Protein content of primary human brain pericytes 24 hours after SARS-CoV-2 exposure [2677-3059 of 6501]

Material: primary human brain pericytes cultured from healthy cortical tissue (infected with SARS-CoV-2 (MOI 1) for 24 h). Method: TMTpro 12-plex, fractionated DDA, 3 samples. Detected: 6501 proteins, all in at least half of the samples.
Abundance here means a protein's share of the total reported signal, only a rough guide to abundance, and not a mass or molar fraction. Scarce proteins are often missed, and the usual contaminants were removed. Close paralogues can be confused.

S100A16 [Q96FQ6] — 51 ppm
PELO [Q9BRX2] — 51 ppm
WDR26 [Q9H7D7] — 51 ppm
PYCR2 [Q96C36] — 51 ppm
GMPPA [Q96IJ6] — 51 ppm
WASH2P [Q6VEQ5] — 51 ppm
PTK7 [Q13308] — 51 ppm
SULT1B1 [O43704] — 51 ppm
MDC1 [Q14676] — 51 ppm
CLIP2 [Q9UDT6] — 51 ppm
PRKAG1 [P54619] — 51 ppm
EIF1AX [P47813] — 51 ppm
PAPOLA [P51003] — 51 ppm
TBC1D5 [Q92609] — 51 ppm
SUN1 [O94901] — 51 ppm
UTP20 [O75691] — 51 ppm
PDE4DIP [Q5VU43] — 51 ppm
GTPBP1 [O00178] — 51 ppm
CC2D1A [Q6P1N0] — 51 ppm
KCTD12 [Q96CX2] — 51 ppm
TIA1 [P31483] — 51 ppm
TRMT112 [Q9UI30] — 50 ppm
CWC27 [Q6UX04] — 50 ppm
YTHDF2 [Q9Y5A9] — 50 ppm
SELENOF [O60613] — 50 ppm
NT5C [Q8TCD5] — 50 ppm
RRAGC [Q9HB90] — 50 ppm
CLPB [Q9H078] — 50 ppm
AKT1S1 [Q96B36] — 50 ppm
CMC1 [Q7Z7K0] — 50 ppm
YTHDC1 [Q96MU7] — 50 ppm
MRI1 [Q9BV20] — 50 ppm
BYSL [Q13895] — 50 ppm
IKBKG [Q9Y6K9] — 50 ppm
DHX16 [O60231] — 50 ppm
ELAC2 [Q9BQ52] — 50 ppm
BST2 [Q10589] — 50 ppm
SEC23B [Q15437] — 50 ppm
MAIP1 [Q8WWC4] — 50 ppm
ZNF330 [Q9Y3S2] — 50 ppm
CSNK1A1 [P48729] — 50 ppm
RAB5B [P61020] — 50 ppm
OTUD6B [Q8N6M0] — 50 ppm
RABL6 [Q3YEC7] — 50 ppm
APOO [Q9BUR5] — 50 ppm
SDAD1 [Q9NVU7] — 50 ppm
CEP131 [Q9UPN4] — 50 ppm
RBX1 [P62877] — 50 ppm
PSMG1 [O95456] — 50 ppm
CLMP [Q9H6B4] — 49 ppm
TMCO1 [Q9UM00] — 49 ppm
WDR55 [Q9H6Y2] — 49 ppm
MRPL41 [Q8IXM3] — 49 ppm
MAP3K5 [Q99683] — 49 ppm
PHF6 [Q8IWS0] — 49 ppm
PUM3 [Q15397] — 49 ppm
STK39 [Q9UEW8] — 49 ppm
YTHDC2 [Q9H6S0] — 49 ppm
NHLRC2 [Q8NBF2] — 49 ppm
FKBP14 [Q9NWM8] — 49 ppm
H2BC20P [Q6DN03] — 49 ppm
RNF214 [Q8ND24] — 49 ppm
BBX [Q8WY36] — 49 ppm
VPS52 [Q8N1B4] — 49 ppm
WDR33 [Q9C0J8] — 49 ppm
TPMT [P51580] — 49 ppm
PCNT [O95613] — 49 ppm
NFYA [P23511] — 49 ppm
RPS26 [P62854] — 49 ppm
SNRPD3 [P62318] — 49 ppm
RNASEH2A [O75792] — 49 ppm
SMARCC1 [Q92922] — 49 ppm
SF3B6 [Q9Y3B4] — 49 ppm
GHITM [Q9H3K2] — 49 ppm
PUM1 [Q14671] — 48 ppm
EDC3 [Q96F86] — 48 ppm
KDM1A [O60341] — 48 ppm
MAN2B2 [Q9Y2E5] — 48 ppm
WDR11 [Q9BZH6] — 48 ppm
KPNA1 [P52294] — 48 ppm
PRAF2 [O60831] — 48 ppm
GOLM2 [Q6P4E1] — 48 ppm
GABPA [Q06546] — 48 ppm
ARFIP2 [P53365] — 48 ppm
AGPAT1 [Q99943] — 48 ppm
ERBIN [Q96RT1] — 48 ppm
QRICH1 [Q2TAL8] — 48 ppm
TNFAIP8 [O95379] — 48 ppm
ATP6V1D [Q9Y5K8] — 48 ppm
PSME3IP1 [Q9GZU8] — 48 ppm
SRPX [P78539] — 48 ppm
PAFAH1B3 [Q15102] — 48 ppm
FOXO1 [Q12778] — 48 ppm
STBD1 [O95210] — 48 ppm
AASDHPPT [Q9NRN7] — 48 ppm
PCF11 [O94913] — 48 ppm
ATP6AP1 [Q15904] — 48 ppm
CLCN7 [P51798] — 48 ppm
LIPA [P38571] — 48 ppm
SLC25A46 [Q96AG3] — 48 ppm
ARSB [P15848] — 48 ppm
FADS2 [O95864] — 47 ppm
PPP1CB [P62140] — 47 ppm
SIAE [Q9HAT2] — 47 ppm
HCCS [P53701] — 47 ppm
HMGN3 [Q15651] — 47 ppm
GATAD2A [Q86YP4] — 47 ppm
CASP8 [Q14790] — 47 ppm
JPT1 [Q9UK76] — 47 ppm
EVPL [Q92817] — 47 ppm
MRPL4 [Q9BYD3] — 47 ppm
WDR44 [Q5JSH3] — 47 ppm
COQ8B [Q96D53] — 47 ppm
RRAS2 [P62070] — 47 ppm
TBC1D15 [Q8TC07] — 47 ppm
XRN1 [Q8IZH2] — 47 ppm
DDX50 [Q9BQ39] — 47 ppm
CASP4 [P49662] — 47 ppm
ENDOD1 [O94919] — 47 ppm
ARL6IP4 [Q66PJ3] — 47 ppm
TRAPPC8 [Q9Y2L5] — 47 ppm
URI1 [O94763] — 47 ppm
SMARCA4 [P51532] — 47 ppm
DCAF8 [Q5TAQ9] — 47 ppm
RPLP1 [P05386] — 47 ppm
BMS1 [Q14692] — 47 ppm
PPP4R1 [Q8TF05] — 47 ppm
TNPO3 [Q9Y5L0] — 47 ppm
PPM1A [P35813] — 46 ppm
RPRD1A [Q96P16] — 46 ppm
PARN [O95453] — 46 ppm
TSPYL1 [Q9H0U9] — 46 ppm
UBE2D3 [P61077] — 46 ppm
MYCBP2 [O75592] — 46 ppm
GTF3C4 [Q9UKN8] — 46 ppm
C1R [P00736] — 46 ppm
PLIN1 [O60240] — 46 ppm
PBRM1 [Q86U86] — 46 ppm
DLGAP4 [Q9Y2H0] — 46 ppm
MMS19 [Q96T76] — 46 ppm
HMBS [P08397] — 46 ppm
PREB [Q9HCU5] — 46 ppm
CANT1 [Q8WVQ1] — 46 ppm
KIF3C [O14782] — 46 ppm
HPF1 [Q9NWY4] — 46 ppm
EIF2AK4 [Q9P2K8] — 46 ppm
ITSN2 [Q9NZM3] — 46 ppm
KLC2 [Q9H0B6] — 46 ppm
ABRAXAS2 [Q15018] — 46 ppm
LIN7C [Q9NUP9] — 46 ppm
CDH2 [P19022] — 46 ppm
POM121C [A8CG34] — 46 ppm
NOVA2 [Q9UNW9] — 46 ppm
NOL6 [Q9H6R4] — 46 ppm
RBIS [Q8N0T1] — 46 ppm
RNF14 [Q9UBS8] — 46 ppm
MIEN1 [Q9BRT3] — 46 ppm
AUP1 [Q9Y679] — 46 ppm
MPHOSPH8 [Q99549] — 46 ppm
SUPV3L1 [Q8IYB8] — 46 ppm
NUDT1 [P36639] — 46 ppm
CRK [P46108] — 46 ppm
BRD2 [P25440] — 46 ppm
BROX [Q5VW32] — 46 ppm
FAM98A [Q8NCA5] — 46 ppm
TMEM205 [Q6UW68] — 46 ppm
GIT2 [Q14161] — 46 ppm
PPP1R8 [Q12972] — 45 ppm
DLG5 [Q8TDM6] — 45 ppm
L3HYPDH [Q96EM0] — 45 ppm
NUP43 [Q8NFH3] — 45 ppm
S100A9 [P06702] — 45 ppm
FUCA2 [Q9BTY2] — 45 ppm
PIGS [Q96S52] — 45 ppm
MT2A [P02795] — 45 ppm
H2AC21 [Q8IUE6] — 45 ppm
AHCYL1 [O43865] — 45 ppm
RUSF1 [Q96GQ5] — 45 ppm
NDUFA5 [Q16718] — 45 ppm
CYFIP2 [Q96F07] — 45 ppm
RAB23 [Q9ULC3] — 45 ppm
EHHADH [Q08426] — 45 ppm
SNAP23 [O00161] — 45 ppm
NPM3 [O75607] — 45 ppm
VTI1A [Q96AJ9] — 45 ppm
MAP2K1 [Q02750] — 45 ppm
MRPL27 [Q9P0M9] — 45 ppm
RNMT [O43148] — 45 ppm
RING1 [Q06587] — 45 ppm
IGFBP4 [P22692] — 45 ppm
PPWD1 [Q96BP3] — 45 ppm
PPP1CA [P62136] — 44 ppm
TSR1 [Q2NL82] — 44 ppm
ARL8B [Q9NVJ2] — 44 ppm
GPD1 [P21695] — 44 ppm
ACSF3 [Q4G176] — 44 ppm
NIPBL [Q6KC79] — 44 ppm
TMEM201 [Q5SNT2] — 44 ppm
CUL1 [Q13616] — 44 ppm
GPNMB [Q14956] — 44 ppm
SHMT1 [P34896] — 44 ppm
RTF2 [Q9BY42] — 44 ppm
ATP2C1 [P98194] — 44 ppm
DPP7 [Q9UHL4] — 44 ppm
GTF2E2 [P29084] — 44 ppm
ATL2 [Q8NHH9] — 44 ppm
RARS2 [Q5T160] — 44 ppm
C11orf68 [Q9H3H3] — 44 ppm
PPFIA1 [Q13136] — 44 ppm
PRKAR2B [P31323] — 44 ppm
ASH2L [Q9UBL3] — 44 ppm
SMARCE1 [Q969G3] — 44 ppm
PI4KA [P42356] — 44 ppm
PTGES [O14684] — 44 ppm
SPATA20 [Q8TB22] — 43 ppm
ZNF326 [Q5BKZ1] — 43 ppm
RABEP1 [Q15276] — 43 ppm
DHX36 [Q9H2U1] — 43 ppm
ENO3 [P13929] — 43 ppm
CPSF2 [Q9P2I0] — 43 ppm
RAPH1 [Q70E73] — 43 ppm
JUNB [P17275] — 43 ppm
NOP10 [Q9NPE3] — 43 ppm
NCOR2 [Q9Y618] — 43 ppm
NUBP1 [P53384] — 43 ppm
MYO1E [Q12965] — 43 ppm
KIRREL1 [Q96J84] — 43 ppm
SMAD4 [Q13485] — 43 ppm
LARP4B [Q92615] — 43 ppm
ABCB7 [O75027] — 43 ppm
XRCC4 [Q13426] — 43 ppm
RHOT2 [Q8IXI1] — 43 ppm
PLCG1 [P19174] — 43 ppm
ADNP [Q9H2P0] — 43 ppm
NOL9 [Q5SY16] — 43 ppm
MCRIP1 [C9JLW8] — 43 ppm
TBC1D10B [Q4KMP7] — 43 ppm
TACO1 [Q9BSH4] — 43 ppm
SRP19 [P09132] — 43 ppm
SLC25A20 [O43772] — 43 ppm
STX5 [Q13190] — 43 ppm
MT-ATP8 [P03928] — 43 ppm
ITGA6 [P23229] — 43 ppm
OTUD4 [Q01804] — 43 ppm
DUSP3 [P51452] — 43 ppm
ZFAND1 [Q8TCF1] — 43 ppm
RRM2 [P31350] — 42 ppm
TXN2 [Q99757] — 42 ppm
H1-1 [Q02539] — 42 ppm
MIOS [Q9NXC5] — 42 ppm
SNX4 [O95219] — 42 ppm
TXNIP [Q9H3M7] — 42 ppm
ASAP1 [Q9ULH1] — 42 ppm
RAB12 [Q6IQ22] — 42 ppm
AUH [Q13825] — 42 ppm
IDI1 [Q13907] — 42 ppm
MTMR9 [Q96QG7] — 42 ppm
STAM2 [O75886] — 42 ppm
CD2BP2 [O95400] — 42 ppm
ARMC6 [Q6NXE6] — 42 ppm
RAB27A [P51159] — 42 ppm
UBE4A [Q14139] — 42 ppm
COL4A1 [P02462] — 42 ppm
LIPE [Q05469] — 42 ppm
ELP1 [O95163] — 42 ppm
MPDZ [O75970] — 42 ppm
MAP2K4 [P45985] — 42 ppm
LUC7L [Q9NQ29] — 42 ppm
GNA11 [P29992] — 42 ppm
UBE2Z [Q9H832] — 42 ppm
RPE [Q96AT9] — 42 ppm
CHMP3 [Q9Y3E7] — 42 ppm
WDR3 [Q9UNX4] — 42 ppm
CHORDC1 [Q9UHD1] — 42 ppm
RAB5A [P20339] — 42 ppm
TRIM56 [Q9BRZ2] — 42 ppm
NUB1 [Q9Y5A7] — 42 ppm
GGCX [P38435] — 42 ppm
DCTN4 [Q9UJW0] — 41 ppm
CTR9 [Q6PD62] — 41 ppm
KDELR1 [P24390] — 41 ppm
TASOR [Q9UK61] — 41 ppm
PPM1F [P49593] — 41 ppm
PAWR [Q96IZ0] — 41 ppm
FUNDC2 [Q9BWH2] — 41 ppm
MRPL47 [Q9HD33] — 41 ppm
HDAC2 [Q92769] — 41 ppm
IRGQ [Q8WZA9] — 41 ppm
OSBPL8 [Q9BZF1] — 41 ppm
SLC35B2 [Q8TB61] — 41 ppm
MAN1A1 [P33908] — 41 ppm
RRP15 [Q9Y3B9] — 41 ppm
COG4 [Q9H9E3] — 41 ppm
RBPMS [Q93062] — 41 ppm
ZCCHC8 [Q6NZY4] — 41 ppm
SLC39A14 [Q15043] — 41 ppm
VPS16 [Q9H269] — 41 ppm
ARIH1 [Q9Y4X5] — 41 ppm
ASCC2 [Q9H1I8] — 41 ppm
TOR1A [O14656] — 41 ppm
RSRC2 [Q7L4I2] — 41 ppm
YTHDF3 [Q7Z739] — 41 ppm
WFS1 [O76024] — 41 ppm
MORF4L2 [Q15014] — 41 ppm
ACYP1 [P07311] — 40 ppm
STX16 [O14662] — 40 ppm
AP3S1 [Q92572] — 40 ppm
PRPSAP2 [O60256] — 40 ppm
FOCAD [Q5VW36] — 40 ppm
SIRPA [P78324] — 40 ppm
KPNA3 [O00505] — 40 ppm
NT5C2 [P49902] — 40 ppm
CSNK2A2 [P19784] — 40 ppm
SYMPK [Q92797] — 40 ppm
CCDC90B [Q9GZT6] — 40 ppm
RAMAC [Q9BTL3] — 40 ppm
INTS1 [Q8N201] — 40 ppm
ITPR1 [Q14643] — 40 ppm
WRNIP1 [Q96S55] — 40 ppm
TOX4 [O94842] — 40 ppm
CD82 [P27701] — 40 ppm
SUMO3 [P55854] — 40 ppm
MGAT2 [Q10469] — 40 ppm
CDIPT [O14735] — 40 ppm
MET [P08581] — 40 ppm
FRMD8 [Q9BZ67] — 40 ppm
COG2 [Q14746] — 40 ppm
TMA16 [Q96EY4] — 40 ppm
PPIL4 [Q8WUA2] — 40 ppm
EMC8 [O43402] — 40 ppm
LYN [P07948] — 40 ppm
ACADM [P11310] — 40 ppm
CDC42BPA [Q5VT25] — 40 ppm
STRN3 [Q13033] — 40 ppm
VPS25 [Q9BRG1] — 40 ppm
UBR7 [Q8N806] — 40 ppm
PWP1 [Q13610] — 40 ppm
DAPK3 [O43293] — 40 ppm
BCKDK [O14874] — 40 ppm
PLCD1 [P51178] — 40 ppm
POLD1 [P28340] — 40 ppm
EPN2 [O95208] — 40 ppm
LYZ [P61626] — 40 ppm
POLR2E [P19388] — 39 ppm
HACL1 [Q9UJ83] — 39 ppm
STING1 [Q86WV6] — 39 ppm
TBC1D13 [Q9NVG8] — 39 ppm
BCL10 [O95999] — 39 ppm
TRMT1 [Q9NXH9] — 39 ppm
VPS11 [Q9H270] — 39 ppm
NUP85 [Q9BW27] — 39 ppm
SYTL4 [Q96C24] — 39 ppm
SRA1 [Q9HD15] — 39 ppm
NCOA5 [Q9HCD5] — 39 ppm
PSPH [P78330] — 39 ppm
VIRMA [Q69YN4] — 39 ppm
RBM4 [Q9BWF3] — 39 ppm
SLC25A10 [Q9UBX3] — 39 ppm
HMG20A [Q9NP66] — 39 ppm
DGKA [P23743] — 39 ppm
BAG5 [Q9UL15] — 39 ppm
NOL11 [Q9H8H0] — 39 ppm
RIF1 [Q5UIP0] — 39 ppm
GNAQ [P50148] — 39 ppm
TMEM263 [Q8WUH6] — 39 ppm
VPS35L [Q7Z3J2] — 39 ppm
TMEM30A [Q9NV96] — 39 ppm
ARHGEF12 [Q9NZN5] — 39 ppm
UTP15 [Q8TED0] — 38 ppm
NCBP2 [P52298] — 38 ppm
OPA3 [Q9H6K4] — 38 ppm
GCC1 [Q96CN9] — 38 ppm
MRPL18 [Q9H0U6] — 38 ppm
MAPKAPK2 [P49137] — 38 ppm
ARF5 [P84085] — 38 ppm
SLC9A1 [P19634] — 38 ppm
ENAM [Q9NRM1] — 38 ppm
PCBD2 [Q9H0N5] — 38 ppm
EXOC6B [Q9Y2D4] — 38 ppm
ITGA7 [Q13683] — 38 ppm
PAXBP1 [Q9Y5B6] — 38 ppm
LIMD1 [Q9UGP4] — 38 ppm
PPP6R2 [O75170] — 38 ppm